**Proteome changes after Psmb7 knockout in LPS-stimulated mouse RAW264.7 macrophages**

RAW264.7 mouse macrophages with doxycycline-inducible Cas9 expressed a guide RNA against Psmb7 or a control guide against the ROSA26 locus, and both were stimulated with bacterial lipopolysaccharide (LPS). Psmb7 encodes the beta-2 catalytic subunit of the 20S proteasome. The proteasome also acts in LPS signalling, for example by degrading the NF-kB inhibitor IkB-alpha.

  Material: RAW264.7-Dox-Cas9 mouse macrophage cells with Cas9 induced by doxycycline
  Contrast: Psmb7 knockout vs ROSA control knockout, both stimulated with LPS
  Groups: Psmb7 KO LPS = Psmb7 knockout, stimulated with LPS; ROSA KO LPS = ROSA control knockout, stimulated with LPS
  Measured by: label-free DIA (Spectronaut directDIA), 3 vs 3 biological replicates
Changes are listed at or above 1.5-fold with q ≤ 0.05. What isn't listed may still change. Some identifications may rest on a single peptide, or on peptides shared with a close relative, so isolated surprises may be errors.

Of 5992 proteins compared, 209 were higher and 134 lower in “Psmb7 KO LPS” than in “ROSA KO LPS”.

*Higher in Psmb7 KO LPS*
  Elof1 Transcription elongation factor 1 homolog | 18-fold, 3/3 agree
  Nfe2l1 Endoplasmic reticulum membrane sensor NFE2L1 | 16-fold, 3/3 agree
  Plk2/Plk3 Serine/threonine-protein kinase PLK2 | 12-fold, 3/3 agree
  Pdcd4 Programmed cell death protein 4 | 9.1-fold, 3/3 agree
  Ddit3 DNA damage-inducible transcript 3 protein | 8.4-fold, 3/3 agree
  Tp53 Cellular tumor antigen p53 | 7.9-fold, 3/3 agree
  Zfand5 AN1-type zinc finger protein 5 | 7.4-fold, 3/3 agree
  Abhd4 (Lyso)-N-acylphosphatidylethanolamine lipase | 6.3-fold, 3/3 agree
  Sptan1 Spectrin alpha chain, non-erythrocytic 1 | 5.5-fold, 3/3 agree
  Tcp11l2 T-complex protein 11-like protein 2 | 5.3-fold, 3/3 agree
  Sesn2 Sestrin-2 | 4.8-fold, 3/3 agree
  Pja2 E3 ubiquitin-protein ligase Praja-2 | 3.8-fold, 3/3 agree
  Plk1 Serine/threonine-protein kinase PLK1 | 3.5-fold, 3/3 agree
  Gprc5a Retinoic acid-induced protein 3 | 3.4-fold, 3/3 agree
  Mdm2 E3 ubiquitin-protein ligase Mdm2 | 3.3-fold, 3/3 agree
  Zwint Outer kinetochore KNL1 complex subunit ZWINT | 3.1-fold, 3/3 agree
  Akirin2 Akirin-2 | 3.1-fold, 3/3 agree
  Ptp4a1 Protein tyrosine phosphatase type IVA 1 | 3.1-fold, 3/3 agree
  Scel Sciellin | 3-fold, 3/3 agree
  Eola1 Protein EOLA1 | 3-fold, 3/3 agree
  Zfand3 AN1-type zinc finger protein 3 | 3-fold, 3/3 agree
  Nckap5l Nck-associated protein 5-like | 2.9-fold, 3/3 agree
  Nudt22 Uridine diphosphate glucose pyrophosphatase NUDT22 | 2.9-fold, 3/3 agree
  Mocs2 Molybdopterin synthase catalytic subunit | 2.9-fold, 3/3 agree
  Mustn1 Musculoskeletal embryonic nuclear protein 1 | 2.8-fold, 3/3 agree
  Ifrd1 Interferon-related developmental regulator 1 | 2.7-fold, 3/3 agree
  Tmub2 Transmembrane and ubiquitin-like domain-containing protein 2 | 2.7-fold, 3/3 agree
  Ypel5 Protein yippee-like 5 | 2.6-fold, 3/3 agree
  Fam219a Protein FAM219A | 2.6-fold, 3/3 agree
  Ggnbp2 Gametogenetin-binding protein 2 | 2.6-fold, 3/3 agree
  Phf10 PHD finger protein 10 | 2.5-fold, 3/3 agree
  Zc3h12c Probable ribonuclease ZC3H12C | 2.5-fold, 3/3 agree
  Oaz1 Ornithine decarboxylase antizyme 1 | 2.5-fold, 3/3 agree
  Gpatch3 G patch domain-containing protein 3 | 2.5-fold, 3/3 agree
  Usp33 Ubiquitin carboxyl-terminal hydrolase 33 | 2.5-fold, 3/3 agree
  Plin2 Perilipin-2 | 2.4-fold, 3/3 agree
  Znf513 Zinc finger protein 513 | 2.4-fold, 3/3 agree
  Ctnnb1 Catenin beta-1 | 2.4-fold, 3/3 agree
  Ndel1 Nuclear distribution protein nudE-like 1 | 2.4-fold, 3/3 agree
  Sestd1 SEC14 domain and spectrin repeat-containing protein 1 | 2.4-fold, 3/3 agree
  Xdh Xanthine dehydrogenase/oxidase | 2.3-fold, 3/3 agree
  Ier3 Radiation-inducible immediate-early gene IEX-1 | 2.3-fold, 3/3 agree
  Znf655 Zinc finger protein 655 | 2.3-fold, 3/3 agree
  Zmym1 Zinc finger, MYM domain-containing 1 | 2.3-fold, 3/3 agree
  Surf6 Surfeit locus protein 6 | 2.3-fold, 3/3 agree
  Trim44 Tripartite motif-containing protein 44 | 2.3-fold, 3/3 agree
  Pfdn4 Prefoldin subunit 4 | 2.3-fold, 3/3 agree
  Impact Protein IMPACT | 2.2-fold, 3/3 agree
  Ndc80 Kinetochore protein NDC80 homolog | 2.2-fold, 3/3 agree
  Otud5 OTU domain-containing protein 5 | 2.2-fold, 3/3 agree
  Casc3 Protein CASC3 | 2.2-fold, 3/3 agree
  Psrc1 Proline/serine-rich coiled-coil protein 1 | 2.2-fold, 3/3 agree
  Rnf181 E3 ubiquitin-protein ligase RNF181 | 2.2-fold, 3/3 agree
  Rad51 DNA repair protein RAD51 homolog 1 | 2.2-fold, 3/3 agree
  Plekho1 Pleckstrin homology domain-containing family O member 1 | 2.2-fold, 3/3 agree
  Btbd10 BTB/POZ domain-containing protein 10 | 2.1-fold, 3/3 agree
  Nde1 Nuclear distribution protein nudE homolog 1 | 2.1-fold, 3/3 agree
  Ska3 SKA complex subunit 3 | 2.1-fold, 3/3 agree
  Mgmt Methylated-DNA--protein-cysteine methyltransferase | 2.1-fold, 3/3 agree
  Sin3b Paired amphipathic helix protein Sin3b | 2.1-fold, 3/3 agree
  Dstyk Dual serine/threonine and tyrosine protein kinase | 2.1-fold, 3/3 agree
  Ska2 SKA complex subunit 2 | 2.1-fold, 3/3 agree
  Wdr62 WD repeat-containing protein 62 | 2.1-fold, 3/3 agree
  Tacc3 Transforming acidic coiled-coil-containing protein 3 | 2.1-fold, 3/3 agree
  Bag3 BAG family molecular chaperone regulator 3 | 2.1-fold, 3/3 agree
  Blnk B-cell linker protein | 2.1-fold, 3/3 agree
  Bub1b Mitotic checkpoint serine/threonine-protein kinase BUB1 beta | 2.1-fold, 3/3 agree
  Kctd9 BTB/POZ domain-containing protein KCTD9 | 2-fold, 3/3 agree
  Tceanc2 Transcription elongation factor A N-terminal and central domain-containing protein 2 | 2-fold, 3/3 agree
  Lpin3 Phosphatidate phosphatase LPIN3 | 2-fold, 3/3 agree
  Etv3 ETS translocation variant 3 | 2-fold, 3/3 agree
  Zfand6 AN1-type zinc finger protein 6 | 2-fold, 3/3 agree
  Ak1 Adenylate kinase isoenzyme 1 | 2-fold, 3/3 agree
  Rab11fip5 Rab11 family-interacting protein 5 | 2-fold, 3/3 agree
  Scrn2 Secernin-2 | 2-fold, 3/3 agree
  Chpf2 Hexosyltransferase | 2-fold, 3/3 agree
  Cdkn1a Cyclin-dependent kinase inhibitor 1 | 1.9-fold, 3/3 agree
  Ccdc186 Coiled-coil domain-containing protein 186 | 1.9-fold, 3/3 agree
  Mad2l1bp MAD2L1-binding protein | 1.9-fold, 3/3 agree
  Mki67 Proliferation marker protein Ki-67 | 1.9-fold, 3/3 agree
  Tnip3 TNFAIP3-interacting protein 3 | 1.9-fold, 3/3 agree
  Ctnna1 Catenin alpha-1 | 1.9-fold, 3/3 agree
  Cdkn1b Cyclin-dependent kinase inhibitor 1B | 1.9-fold, 3/3 agree
  Ubr3 E3 ubiquitin-protein ligase UBR3 | 1.9-fold, 3/3 agree
  Kif2c Kinesin-like protein KIF2C | 1.9-fold, 3/3 agree
  Prepl Prolyl endopeptidase-like | 1.9-fold, 3/3 agree
  Dda1 DET1- and DDB1-associated protein 1 | 1.9-fold, 3/3 agree
  Atf3 Cyclic AMP-dependent transcription factor ATF-3 | 1.9-fold, 3/3 agree
  Atp1a4 Sodium/potassium-transporting ATPase subunit alpha-4 | 1.9-fold, 3/3 agree
  Serpinb9b R86 | 1.9-fold, 3/3 agree
  Dap Death-associated protein 1 | 1.9-fold, 3/3 agree
  Rubcn Run domain Beclin-1-interacting and cysteine-rich domain-containing protein | 1.9-fold, 3/3 agree
  Card11 Caspase recruitment domain-containing protein 11 | 1.8-fold, 3/3 agree
  Mapk6 Mitogen-activated protein kinase 6 | 1.8-fold, 3/3 agree
  Snx15 Sorting nexin-15 | 1.8-fold, 3/3 agree
  Slu7 Pre-mRNA-splicing factor SLU7 | 1.8-fold, 3/3 agree
  Urm1 Ubiquitin-related modifier 1 | 1.8-fold, 3/3 agree
  Pomp Proteasome maturation protein | 1.8-fold, 3/3 agree
  Kpna2 Importin subunit alpha-1 | 1.8-fold, 3/3 agree
  Ssna1 Microtubule nucleation factor SSNA1 | 1.8-fold, 3/3 agree
  Cdkn2d Cyclin-dependent kinase 4 inhibitor D | 1.8-fold, 3/3 agree
  Actr10 Actin-related protein 10 | 1.8-fold, 3/3 agree
  Kif11 Kinesin-like protein KIF11 | 1.8-fold, 3/3 agree
  Tax1bp1 Tax1-binding protein 1 homolog | 1.8-fold, 3/3 agree
  Foxj3 Forkhead box protein J3 | 1.8-fold, 3/3 agree
  Sgsm3 Small G protein signaling modulator 3 | 1.8-fold, 3/3 agree
  Mcm10 Protein MCM10 homolog | 1.8-fold, 3/3 agree
  Pdcl Phosducin-like protein | 1.8-fold, 3/3 agree
  Slx4ip Protein SLX4IP | 1.8-fold, 3/3 agree
  Cfap36 Cilia- and flagella-associated protein 36 | 1.8-fold, 3/3 agree
  Topors E3 ubiquitin-protein ligase Topors | 1.8-fold, 3/3 agree
  Rilpl2 RILP-like protein 2 | 1.8-fold, 3/3 agree
  Prr14 Proline-rich protein 14 | 1.8-fold, 3/3 agree
  Ube2c Ubiquitin-conjugating enzyme E2 C | 1.8-fold, 3/3 agree
  Rac2 Ras-related C3 botulinum toxin substrate 2 | 1.8-fold, 3/3 agree
  Kmt2a Histone-lysine N-methyltransferase 2A | 1.8-fold, 3/3 agree
  Apbb2 Amyloid beta precursor protein binding family B member 2 | 1.7-fold, 3/3 agree
  Gpx4 Phospholipid hydroperoxide glutathione peroxidase GPX4 | 1.7-fold, 3/3 agree
  Nek4 Serine/threonine-protein kinase Nek4 | 1.7-fold, 3/3 agree
  Eapp E2F-associated phosphoprotein | 1.7-fold, 3/3 agree
  Gstm1 Glutathione S-transferase Mu 1 | 1.7-fold, 3/3 agree
  Gga2 ADP-ribosylation factor-binding protein GGA2 | 1.7-fold, 3/3 agree
  Oxsm 3-oxoacyl-[acyl-carrier-protein] synthase, mitochondrial | 1.7-fold, 3/3 agree
  Flot1 Flotillin-1 | 1.7-fold, 3/3 agree
  Nek6 Serine/threonine-protein kinase Nek6 | 1.7-fold, 3/3 agree
  Taf7 Transcription initiation factor TFIID subunit 7 | 1.7-fold, 3/3 agree
  Prpf18 Pre-mRNA-splicing factor 18 | 1.7-fold, 3/3 agree
  Phkg2 Phosphorylase b kinase gamma catalytic chain, liver/testis isoform | 1.7-fold, 3/3 agree
  Dnajb6 DnaJ homolog subfamily B member 6 | 1.7-fold, 3/3 agree
  Brap BRCA1-associated protein | 1.7-fold, 3/3 agree
  Snx10 Sorting nexin-10 | 1.7-fold, 3/3 agree
  Fbxo30 F-box only protein 30 | 1.7-fold, 3/3 agree
  Cluap1 Clusterin-associated protein 1 | 1.7-fold, 3/3 agree
  Aamp Angio-associated migratory protein | 1.7-fold, 3/3 agree
  Atf6b Cyclic AMP-dependent transcription factor ATF-6 beta | 1.7-fold, 3/3 agree
  Spc24 Kinetochore protein Spc24 | 1.7-fold, 3/3 agree
  Anapc16 Anaphase-promoting complex subunit 16 | 1.7-fold, 3/3 agree
  Helz Probable helicase with zinc finger domain | 1.7-fold, 3/3 agree
  Ppp1r12b Protein phosphatase 1 regulatory subunit 12B | 1.7-fold, 3/3 agree
  Dusp4 Dual specificity protein phosphatase 4 | 1.7-fold, 3/3 agree
  Cass4 Cas scaffolding protein family member 4 | 1.7-fold, 3/3 agree
  Dalrd3 DALR anticodon-binding domain-containing protein 3 | 1.7-fold, 3/3 agree
  Sh2b2 SH2B adapter protein 2 | 1.6-fold, 3/3 agree
  Rassf8 Ras association domain-containing protein 8 | 1.6-fold, 3/3 agree
  Jak1 Tyrosine-protein kinase JAK1 | 1.6-fold, 3/3 agree
  Nudt16l1 Tudor-interacting repair regulator protein | 1.6-fold, 3/3 agree
  Wdr54 WD repeat-containing protein 54 | 1.6-fold, 3/3 agree
  Srxn1 Sulfiredoxin-1 | 1.6-fold, 3/3 agree
  Ccdc174 Coiled-coil domain-containing protein 174 | 1.6-fold, 3/3 agree
  Tnks Poly [ADP-ribose] polymerase tankyrase-1 | 1.6-fold, 3/3 agree
  Gtf2h1 General transcription factor IIH subunit 1 | 1.6-fold, 3/3 agree
  Acacb Acetyl-CoA carboxylase 2 | 1.6-fold, 3/3 agree
  Fbxo6 F-box only protein 6 | 1.6-fold, 3/3 agree
  Fbrs Probable fibrosin-1 | 1.6-fold, 3/3 agree
  Klc4 Kinesin light chain 4 | 1.6-fold, 3/3 agree
  Gtse1 G2 and S phase-expressed protein 1 | 1.6-fold, 3/3 agree
  Ufd1 Ubiquitin recognition factor in ER-associated degradation protein 1 | 1.6-fold, 3/3 agree
  Map2k7 Dual specificity mitogen-activated protein kinase kinase 7 | 1.6-fold, 3/3 agree
  Dcxr L-xylulose reductase | 1.6-fold, 3/3 agree
  Hmmr Hyaluronan mediated motility receptor | 1.6-fold, 3/3 agree
  Lpin2 Phosphatidate phosphatase LPIN2 | 1.6-fold, 3/3 agree
  Cdk5rap2 CDK5 regulatory subunit-associated protein 2 | 1.6-fold, 3/3 agree
  Thap4 Peroxynitrite isomerase THAP4 | 1.6-fold, 3/3 agree
  Rps27a Ubiquitin-ribosomal protein eS31 fusion protein | 1.6-fold, 3/3 agree
  Tcf12 Transcription factor 12 | 1.6-fold, 3/3 agree
  Cep57 Centrosomal protein of 57 kDa | 1.6-fold, 3/3 agree
  Ambra1 Activating molecule in BECN1-regulated autophagy protein 1 | 1.6-fold, 3/3 agree
  Nme7 Nucleoside diphosphate kinase homolog 7 | 1.6-fold, 3/3 agree
  Map7d1 MAP7 domain-containing protein 1 | 1.6-fold, 3/3 agree
  Peli1 E3 ubiquitin-protein ligase pellino homolog 1 | 1.6-fold, 3/3 agree
  Rabac1 Prenylated Rab acceptor protein 1 | 1.6-fold, 3/3 agree
  Rapgef1 Rap guanine nucleotide exchange factor (GEF) 1 | 1.6-fold, 3/3 agree
  Kif22 Kinesin-like protein KIF22 | 1.6-fold, 3/3 agree
  Trappc13 Trafficking protein particle complex subunit 13 | 1.6-fold, 3/3 agree
  Btg1 Protein BTG1 | 1.6-fold, 3/3 agree
  N4bp2l1 NEDD4-binding protein 2-like 1 | 1.6-fold, 3/3 agree
  Dnajb2 DnaJ homolog subfamily B member 2 | 1.6-fold, 3/3 agree
  Tacc1 Transforming acidic coiled-coil-containing protein 1 | 1.6-fold, 3/3 agree
  Rad54l DNA repair and recombination protein RAD54-like | 1.6-fold, 3/3 agree
  Atxn10 Ataxin-10 | 1.6-fold, 3/3 agree
  Mgst2 Microsomal glutathione S-transferase 2 | 1.6-fold, 3/3 agree
  Cdt1 DNA replication factor Cdt1 | 1.6-fold, 3/3 agree
  Pde4d 3',5'-cyclic-AMP phosphodiesterase 4D | 1.6-fold, 3/3 agree
  Aff4 AF4/FMR2 family member 4 | 1.6-fold, 3/3 agree
  Tsc22d1 TSC22 domain family protein 1 | 1.6-fold, 3/3 agree
  Dnmbp Dynamin-binding protein | 1.5-fold, 3/3 agree
  Fam32a Protein FAM32A | 1.5-fold, 3/3 agree
  Tcf4 Transcription factor 4 | 1.5-fold, 3/3 agree
  Camk1 Calcium/calmodulin-dependent protein kinase type 1 | 1.5-fold, 3/3 agree
  Fancg Fanconi anemia group G protein homolog | 1.5-fold, 3/3 agree
  Dctn4 Dynactin subunit 4 | 1.5-fold, 3/3 agree
  Mark3 MAP/microtubule affinity-regulating kinase 3 | 1.5-fold, 3/3 agree
  Lrrc41 Leucine-rich repeat-containing protein 41 | 1.5-fold, 3/3 agree
  Blvrb Flavin reductase (NADPH) | 1.5-fold, 3/3 agree
  Q3U6N9 UPF0488 protein C8orf33 homolog | 1.5-fold, 3/3 agree
  Cnot8 CCR4-NOT transcription complex subunit 8 | 1.5-fold, 3/3 agree
  Nr2c2ap Nuclear receptor 2C2-associated protein | 1.5-fold, 3/3 agree
  Zfyve1 Zinc finger FYVE domain-containing protein 1 | 1.5-fold, 3/3 agree
  Nfatc1 Nuclear factor of activated T-cells, cytoplasmic 1 | 1.5-fold, 3/3 agree
  Smg5 Nonsense-mediated mRNA decay factor SMG5 | 1.5-fold, 3/3 agree
  Tfe3 Transcription factor E3 | 1.5-fold, 3/3 agree
  Bbx HMG box transcription factor BBX | 1.5-fold, 3/3 agree
  Cdk18 Cyclin-dependent kinase 18 | 1.5-fold, 3/3 agree
  Nsmce1 Non-structural maintenance of chromosomes element 1 homolog | 1.5-fold, 3/3 agree
  Gngt2 Guanine nucleotide-binding protein G(I)/G(S)/G(O) subunit gamma-T2 | 1.5-fold, 3/3 agree
  Adi1 Acireductone dioxygenase | 1.5-fold, 3/3 agree
  Kifbp KIF-binding protein | 1.5-fold, 3/3 agree
  Vps13b Intermembrane lipid transfer protein VPS13B | 1.5-fold, 3/3 agree
  Usp45 Ubiquitin carboxyl-terminal hydrolase 45 | 1.5-fold, 3/3 agree

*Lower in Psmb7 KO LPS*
  Pnpo Pyridoxine-5'-phosphate oxidase | 5.3-fold, 3/3 agree
  Pdp2 [Pyruvate dehydrogenase [acetyl-transferring]]-phosphatase 2, mitochondrial | 4.4-fold, 3/3 agree
  Scd2 Stearoyl-CoA desaturase 2 | 3.5-fold, 3/3 agree
  Orai1 Calcium release-activated calcium channel protein 1 | 3-fold, 3/3 agree
  Mrpl55 Large ribosomal subunit protein mL55 | 2.8-fold, 3/3 agree
  Ifi214 Pyrin and HIN domain-containing protein 1-like | 2.7-fold, 3/3 agree
  Tecr Very-long-chain enoyl-CoA reductase | 2.7-fold, 3/3 agree
  Upp1 Uridine phosphorylase 1 | 2.6-fold, 3/3 agree
  Xylt1 Xylosyltransferase 1 | 2.3-fold, 3/3 agree
  Tgtp2/Tgtp1 T-cell-specific guanine nucleotide triphosphate-binding protein 2 | 2.2-fold, 3/3 agree
  Cstdc4 Cystatin domain-containing 4 | 2.2-fold, 3/3 agree
  Polrmt DNA-directed RNA polymerase, mitochondrial | 2.2-fold, 3/3 agree
  C3ar1 C3a anaphylatoxin chemotactic receptor | 2.2-fold, 3/3 agree
  Mrpl54 Large ribosomal subunit protein mL54 | 2.2-fold, 3/3 agree
  Rpl29 Large ribosomal subunit protein eL29 | 2.1-fold, 3/3 agree
  Pyhin1 Pyrin and HIN domain-containing protein 1 | 2.1-fold, 3/3 agree
  Psmb7 Proteasome subunit beta type-7 | 2.1-fold, 3/3 agree
  Lonrf1 LON peptidase N-terminal domain and RING finger protein 1 | 2.1-fold, 3/3 agree
  Spp1 Osteopontin | 2.1-fold, 3/3 agree
  Plau Urokinase-type plasminogen activator | 2.1-fold, 3/3 agree
  Evi2b Protein EVI2B | 2.1-fold, 3/3 agree
  Msr1 Macrophage scavenger receptor types I and II | 2.1-fold, 3/3 agree
  Phf11b PHD finger protein 11B | 2-fold, 3/3 agree
  Ptgs2 Prostaglandin G/H synthase 2 | 2-fold, 3/3 agree
  Sorl1 Sortilin-related receptor | 1.9-fold, 3/3 agree
  Pdss1 All trans-polyprenyl-diphosphate synthase PDSS1 | 1.9-fold, 3/3 agree
  H2-T24 Histocompatibility 2, T region locus 24 | 1.9-fold, 3/3 agree
  Atox1 Copper transport protein ATOX1 | 1.9-fold, 3/3 agree
  Acod1 Cis-aconitate decarboxylase | 1.9-fold, 3/3 agree
  Usb1 U6 snRNA phosphodiesterase 1 | 1.9-fold, 3/3 agree
  Calcrl Calcitonin gene-related peptide type 1 receptor | 1.9-fold, 3/3 agree
  Q9CWB7 Glutaredoxin-like protein C5orf63 homolog | 1.9-fold, 3/3 agree
  Lgals3bp Galectin-3-binding protein | 1.9-fold, 3/3 agree
  Ifit2 Interferon-induced protein with tetratricopeptide repeats 2 | 1.9-fold, 3/3 agree
  Ifit3 Interferon-induced protein with tetratricopeptide repeats 3 | 1.8-fold, 3/3 agree
  Tpst1 Protein-tyrosine sulfotransferase 1 | 1.8-fold, 3/3 agree
  Dmac2 Distal membrane-arm assembly complex protein 2 | 1.8-fold, 3/3 agree
  Tet2 Methylcytosine dioxygenase TET2 | 1.8-fold, 3/3 agree
  Olfm1 Noelin | 1.8-fold, 3/3 agree
  Rnf128 E3 ubiquitin-protein ligase RNF128 | 1.8-fold, 3/3 agree
  Slc39a1 Zinc transporter ZIP1 | 1.8-fold, 3/3 agree
  Cebpd CCAAT/enhancer-binding protein delta | 1.8-fold, 3/3 agree
  Iigp1 Interferon-inducible GTPase 1 | 1.8-fold, 3/3 agree
  Fabp4 Fatty acid-binding protein, adipocyte | 1.8-fold, 3/3 agree
  H2-K1 H-2 class I histocompatibility antigen, K-B alpha chain | 1.8-fold, 3/3 agree
  Leprot Leptin receptor gene-related protein | 1.8-fold, 3/3 agree
  Isg20 Interferon-stimulated gene 20 kDa protein | 1.8-fold, 3/3 agree
  Serpine1 Plasminogen activator inhibitor 1 | 1.8-fold, 3/3 agree
  Gbp2 Guanylate-binding protein 2 | 1.8-fold, 3/3 agree
  Raet1b Retinoic acid early-inducible protein 1-beta | 1.8-fold, 3/3 agree
  Myadm Myeloid-associated differentiation marker | 1.8-fold, 3/3 agree
  Stard3 StAR-related lipid transfer protein 3 | 1.8-fold, 3/3 agree
  Gbp7 Guanylate-binding protein 7 | 1.8-fold, 3/3 agree
  Mpeg1 Macrophage-expressed gene 1 protein | 1.8-fold, 3/3 agree
  Ifi47 GTP-binding protein | 1.7-fold, 3/3 agree
  Dus3l tRNA-dihydrouridine(47) synthase [NAD(P)(+)]-like | 1.7-fold, 3/3 agree
  H2-T23 H-2 class I histocompatibility antigen, D-37 alpha chain | 1.7-fold, 3/3 agree
  Tmem59 Transmembrane protein 59 | 1.7-fold, 3/3 agree
  H1-2 Histone H1.2 | 1.7-fold, 3/3 agree
  Ldlr Low-density lipoprotein receptor | 1.7-fold, 3/3 agree
  Siglec1 Sialoadhesin | 1.7-fold, 3/3 agree
  Fau Ubiquitin-like FUBI-ribosomal protein eS30 fusion protein | 1.7-fold, 3/3 agree
  Foxred2 FAD-dependent oxidoreductase domain-containing protein 2 | 1.7-fold, 3/3 agree
  Retreg1 Reticulophagy regulator 1 | 1.7-fold, 3/3 agree
  Rpusd4 Pseudouridylate synthase RPUSD4, mitochondrial | 1.7-fold, 3/3 agree
  Rcc1l RCC1-like G exchanging factor-like protein | 1.7-fold, 3/3 agree
  Ctsl Procathepsin L | 1.7-fold, 3/3 agree
  Tmem181a Transmembrane protein 181A | 1.7-fold, 3/3 agree
  Irgm1 Immunity-related GTPase family M protein 1 | 1.7-fold, 3/3 agree
  Fam162a Protein FAM162A | 1.7-fold, 3/3 agree
  Sppl2b Signal peptide peptidase-like 2B | 1.7-fold, 3/3 agree
  Polr1g DNA-directed RNA polymerase I subunit RPA34 | 1.7-fold, 3/3 agree
  Uqcc5 Ubiquinol-cytochrome c reductase complex assembly factor 5 | 1.6-fold, 3/3 agree
  Tfrc Transferrin receptor protein 1 | 1.6-fold, 3/3 agree
  Sdf4 45 kDa calcium-binding protein | 1.6-fold, 3/3 agree
  Enpp4 Bis(5'-adenosyl)-triphosphatase enpp4 | 1.6-fold, 3/3 agree
  Cst3 Cystatin-C | 1.6-fold, 3/3 agree
  Igtp Immunity-related GTPase family M protein 3 | 1.6-fold, 3/3 agree
  Psmb5 Proteasome subunit beta type-5 | 1.6-fold, 3/3 agree
  Golm1 Golgi membrane protein 1 | 1.6-fold, 3/3 agree
  Fcer1g High affinity immunoglobulin epsilon receptor subunit gamma | 1.6-fold, 3/3 agree
  Gbp3 Guanylate-binding protein 3 | 1.6-fold, 3/3 agree
  Slc25a22 Mitochondrial glutamate carrier 1 | 1.6-fold, 3/3 agree
  Ifitm2 Interferon-induced transmembrane protein 2 | 1.6-fold, 3/3 agree
  Cox7a2l Cytochrome c oxidase subunit 7A2-like, mitochondrial | 1.6-fold, 3/3 agree
  Glrx2 Glutaredoxin-2, mitochondrial | 1.6-fold, 3/3 agree
  Cox7b Cytochrome c oxidase subunit 7B, mitochondrial | 1.6-fold, 3/3 agree
  Herc6 E3 ISG15--protein ligase Herc6 | 1.6-fold, 3/3 agree
  Smim26 Gene model 561, (NCBI) | 1.6-fold, 3/3 agree
  Mfsd10 Major facilitator superfamily domain-containing protein 10 | 1.6-fold, 3/3 agree
  Nfam1 NFAT activation molecule 1 | 1.6-fold, 3/3 agree
  Gbp1 Guanylate-binding protein 1 | 1.6-fold, 3/3 agree
  Ifi204 Interferon-activable protein 204 | 1.6-fold, 3/3 agree
  Tor3a Torsin-3A | 1.6-fold, 3/3 agree
  Gvin1 Interferon-induced very large GTPase 1 | 1.6-fold, 3/3 agree
  Lsp1 Lymphocyte-specific protein 1 | 1.6-fold, 3/3 agree
  Dhrs9 Dehydrogenase/reductase SDR family member 9 | 1.6-fold, 3/3 agree
  Cfp Properdin | 1.6-fold, 3/3 agree
  Trip10 Cdc42-interacting protein 4 | 1.6-fold, 3/3 agree
  Tmx4 Thioredoxin-related transmembrane protein 4 | 1.6-fold, 3/3 agree
  Lst1 Leukocyte-specific transcript 1 protein | 1.6-fold, 3/3 agree
  Fcgr1 High affinity immunoglobulin gamma Fc receptor I | 1.6-fold, 3/3 agree
  Ifi211 Interferon-activable protein 211 | 1.6-fold, 3/3 agree
  Rnf213 E3 ubiquitin-protein ligase RNF213 | 1.6-fold, 3/3 agree
  Zbp1 Z-DNA-binding protein 1 | 1.6-fold, 3/3 agree
  Tap1 Antigen peptide transporter 1 | 1.6-fold, 3/3 agree
  Slfn5 Schlafen family member 5 | 1.6-fold, 3/3 agree
  Bst2 Bone marrow stromal antigen 2 | 1.6-fold, 3/3 agree
  Mcu Calcium uniporter protein, mitochondrial | 1.6-fold, 3/3 agree
  Ankh Mineralization regulator ANKH | 1.6-fold, 3/3 agree
  Smim8 Small integral membrane protein 8 | 1.6-fold, 3/3 agree
  Psmb3 Proteasome subunit beta type-3 | 1.6-fold, 3/3 agree
  Atrn Attractin | 1.5-fold, 3/3 agree
  Itm2b Integral membrane protein 2B | 1.5-fold, 3/3 agree
  Sp100 Nuclear autoantigen Sp-100 | 1.5-fold, 3/3 agree
  P10404 MLV-related proviral Env polyprotein | 1.5-fold, 3/3 agree
  Pcdh7 Protocadherin 7 | 1.5-fold, 3/3 agree
  Slc2a3 Solute carrier family 2, facilitated glucose transporter member 3 | 1.5-fold, 3/3 agree
  Tnfrsf26 Tumor necrosis factor receptor superfamily member 26 | 1.5-fold, 3/3 agree
  Mto1 5-taurinomethyluridine-[tRNA] synthase subunit MTO1, mitochondrial | 1.5-fold, 3/3 agree
  Trmu Mitochondrial tRNA-specific 2-thiouridylase 1 | 1.5-fold, 3/3 agree
  Bnip3 BCL2/adenovirus E1B 19 kDa protein-interacting protein 3 | 1.5-fold, 3/3 agree
  Slc38a2 Sodium-coupled neutral amino acid symporter 2 | 1.5-fold, 3/3 agree
  Zfpl1 Zinc finger protein-like 1 | 1.5-fold, 3/3 agree
  Ifitm3 Interferon-induced transmembrane protein 3 | 1.5-fold, 3/3 agree
  Gbp5 Guanylate-binding protein 5 | 1.5-fold, 3/3 agree
  Cd47 Leukocyte surface antigen CD47 | 1.5-fold, 3/3 agree
  Ralgapa2 Ral GTPase-activating protein subunit alpha-2 | 1.5-fold, 3/3 agree
  Chchd1 Small ribosomal subunit protein mS37 | 1.5-fold, 3/3 agree
  Mrpl4 Large ribosomal subunit protein uL4m | 1.5-fold, 3/3 agree
  Slc39a14 Metal cation symporter ZIP14 | 1.5-fold, 3/3 agree
  Raet1a Retinoic acid early-inducible protein 1-alpha | 1.5-fold, 3/3 agree
  Endog Endonuclease G, mitochondrial | 1.5-fold, 3/3 agree
  Senp7 Sentrin-specific protease 7 | 1.5-fold, 3/3 agree

NFE2L1, the transcription factor that restores proteasome levels when proteasome activity falls, is among the strongest increases, alongside p53, Mdm2, CHOP (Ddit3) and Zfand5. Several LPS-induced proteins, including Acod1, Ptgs2, Msr1 and Ifi214, are lower in knockout cells, while proteins that LPS normally reduces, such as the mitotic kinase Plk1 and Elof1, stay higher, so part of this comparison reflects a weaker LPS response rather than direct proteasome substrates.